# EIF4G2 (Eukaryotic translation initiation factor 4 gamma 2), Felis catus

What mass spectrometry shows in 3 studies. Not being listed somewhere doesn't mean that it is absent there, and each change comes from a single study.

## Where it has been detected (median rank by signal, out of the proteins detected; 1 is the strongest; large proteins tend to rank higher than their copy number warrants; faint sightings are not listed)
- blood serum [rank 1000 of 1600 (1 study)]
- oocytes [rank 1500 of 3200 (1 study)]
- renal medulla [rank 1600 of 2400 (1 study)]